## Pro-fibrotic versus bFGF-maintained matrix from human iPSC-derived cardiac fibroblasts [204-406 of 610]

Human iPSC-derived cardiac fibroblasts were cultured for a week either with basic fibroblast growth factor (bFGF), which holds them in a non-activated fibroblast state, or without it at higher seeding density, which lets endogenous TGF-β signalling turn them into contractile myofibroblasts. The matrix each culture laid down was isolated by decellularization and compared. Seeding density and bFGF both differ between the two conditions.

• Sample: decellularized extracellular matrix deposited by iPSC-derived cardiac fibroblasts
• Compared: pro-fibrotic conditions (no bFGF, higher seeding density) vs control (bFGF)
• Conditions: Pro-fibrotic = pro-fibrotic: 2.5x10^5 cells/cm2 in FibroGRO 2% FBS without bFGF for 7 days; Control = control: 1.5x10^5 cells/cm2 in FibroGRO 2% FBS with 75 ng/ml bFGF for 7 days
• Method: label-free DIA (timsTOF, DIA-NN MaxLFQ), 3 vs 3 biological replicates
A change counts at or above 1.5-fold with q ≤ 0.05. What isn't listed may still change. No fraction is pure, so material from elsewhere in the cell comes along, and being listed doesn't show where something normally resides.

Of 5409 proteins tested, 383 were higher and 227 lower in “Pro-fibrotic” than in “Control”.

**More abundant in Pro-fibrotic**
• COL16A1	4.1-fold, 3/3 agree, q=0.05
• PRSS23	4.1-fold, 3/3 agree, q=0.007
• ITGB3	4.1-fold, 3/3 agree, q=0.03
• MYL9	4.1-fold, 3/3 agree, q=0.001
• EDIL3	4.1-fold, 3/3 agree, q=0.002
• ARSJ	4.1-fold, 3/3 agree, q=0.007
• MICALL2	4.1-fold, 3/3 agree, q=0.003
• MYH10	4.1-fold, 3/3 agree, q=0.001
• CTSH	4-fold, 3/3 agree, q=0.03
• CYTH2	4-fold, 3/3 agree, q=0.01
• FSTL1	4-fold, 3/3 agree, q=0.002
• PDLIM5	3.9-fold, 3/3 agree, q=0.002
• INHBA	3.9-fold, 3/3 agree, q=0.002
• HGD	3.9-fold, 3/3 agree, q=0.03
• PRSS12	3.9-fold, 3/3 agree, q=0.02
• PDLIM7	3.9-fold, 3/3 agree, q=0.001
• GMEB2	3.9-fold, 3/3 agree, q=0.005
• RECK	3.9-fold, 3/3 agree, q=0.03
• CCDC80	3.8-fold, 3/3 agree, q=0.004
• CEMIP	3.8-fold, 3/3 agree, q=0.006
• ACTB/ACTG1	3.8-fold, 3/3 agree, q=0.001
• OAS3	3.8-fold, 3/3 agree, q=0.03
• GRAMD2B	3.8-fold, 3/3 agree, q=0.02
• SCN5A	3.8-fold, 3/3 agree, q=0.001
• PCDHB2	3.8-fold, 3/3 agree, q=0.04
• RFLNB	3.8-fold, 3/3 agree, q=0.002
• S100A8	3.8-fold, 3/3 agree, q=0.02
• PHLDB2	3.7-fold, 3/3 agree, q=0.003
• HSPB1	3.7-fold, 3/3 agree, q=0.004
• ACOX3	3.7-fold, 3/3 agree, q=0.003
• MMP23B	3.7-fold, 3/3 agree, q=0.02
• ANOS1	3.7-fold, 3/3 agree, q=0.04
• HLA-C	3.7-fold, 3/3 agree, q=0.04
• MYO1C	3.6-fold, 3/3 agree, q=0.002
• LYZ	3.6-fold, 3/3 agree, q=0.04
• SELENBP1	3.6-fold, 3/3 agree, q=0.05
• LATS1	3.6-fold, 3/3 agree, q=0.02
• IRGQ	3.6-fold, 3/3 agree, q=0.03
• DAAM2	3.6-fold, 3/3 agree, q=0.007
• CLDN1	3.6-fold, 3/3 agree, q=0.03
• ADM2	3.6-fold, 3/3 agree, q=0.002
• WDR45	3.6-fold, 2/2 agree, q=0.03
• MYO1B	3.6-fold, 3/3 agree, q=0.002
• APC2	3.5-fold, 3/3 agree, q=0.004
• CCN2	3.5-fold, 3/3 agree, q=0.01
• HLA-A	3.5-fold, 3/3 agree, q=0.02
• PSAP	3.5-fold, 3/3 agree, q=0.04
• PKP1	3.5-fold, 3/3 agree, q=0.05
• MYH9	3.5-fold, 3/3 agree, q=0.002
• COL1A1	3.5-fold, 3/3 agree, q=0.01
• BMP1	3.5-fold, 3/3 agree, q=0.005
• PEAK1	3.5-fold, 3/3 agree, q=0.004
• LGALS3BP	3.4-fold, 3/3 agree, q=0.04
• SYNE1	3.4-fold, 3/3 agree, q=0.003
• CSRP2	3.4-fold, 3/3 agree, q=0.003
• HAL	3.4-fold, 3/3 agree, q=0.01
• FBXO43	3.3-fold, 3/3 agree, q=0.008
• SDC2	3.3-fold, 3/3 agree, q=0.05
• POF1B	3.3-fold, 3/3 agree, q=0.02
• CPN1	3.3-fold, 3/3 agree, q=0.04
• ME1	3.3-fold, 3/3 agree, q=0.003
• COL1A2	3.2-fold, 3/3 agree, q=0.01
• MYL6	3.2-fold, 3/3 agree, q=0.004
• MYH14	3.2-fold, 3/3 agree, q=0.01
• STAT1	3.2-fold, 3/3 agree, q=0.009
• NID2	3.2-fold, 3/3 agree, q=0.009
• CTSV	3.2-fold, 3/3 agree, q=0.008
• FLT1	3.2-fold, 3/3 agree, q=0.05
• GGCT	3.2-fold, 3/3 agree, q=0.05
• CALHM5	3.2-fold, 3/3 agree, q=0.008
• ENAH	3.1-fold, 3/3 agree, q=0.02
• MRAS	3.1-fold, 3/3 agree, q=0.004
• ITM2B	3.1-fold, 3/3 agree, q=0.03
• SERPINA12	3.1-fold, 3/3 agree, q=0.01
• PVR	3.1-fold, 3/3 agree, q=0.01
• CDH2	3.1-fold, 3/3 agree, q=0.009
• CFD	3.1-fold, 3/3 agree, q=0.04
• TGFBI	3.1-fold, 3/3 agree, q=0.007
• NCCRP1	3.1-fold, 3/3 agree, q=0.03
• DENND2B	3.1-fold, 3/3 agree, q=0.01
• CXCL12	3-fold, 3/3 agree, q=0.04
• WDR20	3-fold, 3/3 agree, q=0.04
• CDCA8	3-fold, 2/2 agree, q=0.05
• F11	3-fold, 3/3 agree, q=0.01
• SSH1	3-fold, 3/3 agree, q=0.009
• MYO1D	3-fold, 3/3 agree, q=0.03
• BST1	3-fold, 3/3 agree, q=0.01
• COL4A2	3-fold, 3/3 agree, q=0.02
• ASAH1	3-fold, 3/3 agree, q=0.01
• SERPINH1	3-fold, 3/3 agree, q=0.004
• ALOXE3	3-fold, 3/3 agree, q=0.05
• ITGAV	3-fold, 3/3 agree, q=0.02
• GREM1	3-fold, 3/3 agree, q=0.02
• TENM3	3-fold, 3/3 agree, q=0.02
• NEXN	3-fold, 3/3 agree, q=0.007
• TMOD3	2.9-fold, 3/3 agree, q=0.006
• SIPA1L1	2.9-fold, 3/3 agree, q=0.03
• COL5A2	2.9-fold, 3/3 agree, q=0.01
• LOXL2	2.9-fold, 3/3 agree, q=0.004
• FN1	2.9-fold, 3/3 agree, q=0.005
• SLMAP	2.9-fold, 3/3 agree, q=0.009

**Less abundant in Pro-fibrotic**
• RNF40	2.4-fold, 3/3 agree, q=0.02
• YY2/YY1	2.4-fold, 3/3 agree, q=0.01
• AHNAK2	2.4-fold, 3/3 agree, q=0.03
• IRF2BP2	2.4-fold, 3/3 agree, q=0.03
• CNOT3	2.4-fold, 3/3 agree, q=0.04
• MTCH1	2.4-fold, 3/3 agree, q=0.04
• PIN4	2.4-fold, 3/3 agree, q=0.04
• MRPL24	2.4-fold, 3/3 agree, q=0.02
• GOLGA4	2.4-fold, 3/3 agree, q=0.01
• SNX9	2.4-fold, 3/3 agree, q=0.01
• QARS1	2.3-fold, 3/3 agree, q=0.01
• MARS1	2.3-fold, 3/3 agree, q=0.01
• LYAR	2.3-fold, 3/3 agree, q=0.02
• TRPV2	2.3-fold, 3/3 agree, q=0.02
• CACYBP	2.3-fold, 3/3 agree, q=0.01
• PA2G4	2.3-fold, 3/3 agree, q=0.04
• SDCBP	2.3-fold, 3/3 agree, q=0.01
• TUBGCP3	2.3-fold, 3/3 agree, q=0.03
• MRPL53	2.3-fold, 3/3 agree, q=0.04
• HS2ST1	2.3-fold, 3/3 agree, q=0.04
• EIF3B	2.3-fold, 3/3 agree, q=0.01
• MED30	2.3-fold, 3/3 agree, q=0.03
• SPATS2	2.3-fold, 3/3 agree, q=0.01
• SMN1	2.3-fold, 3/3 agree, q=0.02
• SEPTIN11	2.3-fold, 3/3 agree, q=0.03
• TMPO	2.3-fold, 3/3 agree, q=0.02
• FGF2	2.3-fold, 3/3 agree, q=0.04
• NDUFB3	2.3-fold, 3/3 agree, q=0.04
• SMC2	2.3-fold, 3/3 agree, q=0.02
• WASH6P	2.2-fold, 3/3 agree, q=0.04
• ELP3	2.2-fold, 3/3 agree, q=0.04
• ARCN1	2.2-fold, 3/3 agree, q=0.03
• DEK	2.2-fold, 3/3 agree, q=0.05
• CGGBP1	2.2-fold, 2/2 agree, q=0.04
• SCAF4	2.2-fold, 3/3 agree, q=0.01
• MAP4K4	2.2-fold, 3/3 agree, q=0.02
• CHCHD6	2.2-fold, 3/3 agree, q=0.03
• MAP1S	2.2-fold, 3/3 agree, q=0.01
• UXT	2.2-fold, 3/3 agree, q=0.02
• IARS1	2.2-fold, 3/3 agree, q=0.03
• TCIRG1	2.2-fold, 3/3 agree, q=0.04
• EPRS1	2.2-fold, 3/3 agree, q=0.02
• FDPS	2.2-fold, 3/3 agree, q=0.03
• NTM	2.2-fold, 3/3 agree, q=0.03
• SRRM1	2.1-fold, 3/3 agree, q=0.02
• NDUFA6	2.1-fold, 3/3 agree, q=0.02
• EXOSC5	2.1-fold, 3/3 agree, q=0.02
• SLC35E1	2.1-fold, 3/3 agree, q=0.04
• FKBP15	2.1-fold, 3/3 agree, q=0.03
• SMC4	2.1-fold, 3/3 agree, q=0.04
• EIF2B4	2.1-fold, 3/3 agree, q=0.03
• DNAJC8	2.1-fold, 3/3 agree, q=0.03
• VARS1	2.1-fold, 3/3 agree, q=0.01
• IGF2BP3	2.1-fold, 3/3 agree, q=0.03
• CCDC47	2.1-fold, 3/3 agree, q=0.04
• MTCH2	2.1-fold, 3/3 agree, q=0.03
• AGPAT5	2.1-fold, 3/3 agree, q=0.03
• EIF3I	2.1-fold, 3/3 agree, q=0.02
• ARHGEF18	2.1-fold, 3/3 agree, q=0.03
• NDUFAF2	2.1-fold, 3/3 agree, q=0.03
• DARS1	2-fold, 3/3 agree, q=0.03
• DCTN1	2-fold, 3/3 agree, q=0.02
• AHNAK	2-fold, 3/3 agree, q=0.03
• DNM1	2-fold, 3/3 agree, q=0.03
• TUBG1	2-fold, 3/3 agree, q=0.02
• TUBGCP2	2-fold, 3/3 agree, q=0.03
• PRRC2C	2-fold, 3/3 agree, q=0.03
• MARCHF5	2-fold, 3/3 agree, q=0.04
• CCDC124	2-fold, 3/3 agree, q=0.02
• TTC9C	2-fold, 3/3 agree, q=0.03
• PYM1	2-fold, 3/3 agree, q=0.03
• ZCCHC3	2-fold, 3/3 agree, q=0.03
• UGP2	2-fold, 3/3 agree, q=0.05
• EIF3H	2-fold, 3/3 agree, q=0.03
• XPNPEP3	2-fold, 3/3 agree, q=0.05
• IFI16	2-fold, 3/3 agree, q=0.04
• ARHGAP17	2-fold, 3/3 agree, q=0.04
• AIMP2	2-fold, 3/3 agree, q=0.04
• CNTNAP1	2-fold, 3/3 agree, q=0.02
• MRPS21	2-fold, 3/3 agree, q=0.03
• HCFC1	2-fold, 3/3 agree, q=0.03
• MPG	1.9-fold, 3/3 agree, q=0.05
• EIF3L	1.9-fold, 3/3 agree, q=0.03
• CSTF3	1.9-fold, 3/3 agree, q=0.03
• ARHGAP35	1.9-fold, 3/3 agree, q=0.03
• CCAR1	1.9-fold, 3/3 agree, q=0.05
• DYNC1LI1	1.9-fold, 3/3 agree, q=0.03
• NELFA	1.9-fold, 3/3 agree, q=0.05
• COPE	1.9-fold, 3/3 agree, q=0.05
• SMARCC2	1.9-fold, 3/3 agree, q=0.03
• MCM2	1.9-fold, 3/3 agree, q=0.04
• RPL30	1.9-fold, 3/3 agree, q=0.03
• MRPS30	1.9-fold, 3/3 agree, q=0.05
• MAPRE1	1.9-fold, 3/3 agree, q=0.03
• UBXN4	1.9-fold, 3/3 agree, q=0.04
• CCT2	1.9-fold, 3/3 agree, q=0.03
• TCERG1	1.9-fold, 3/3 agree, q=0.03
• ADD3	1.9-fold, 3/3 agree, q=0.03
• CNOT1	1.9-fold, 3/3 agree, q=0.03
• EML4	1.9-fold, 3/3 agree, q=0.03
• TRAM2	1.8-fold, 3/3 agree, q=0.04
• USP10	1.8-fold, 3/3 agree, q=0.04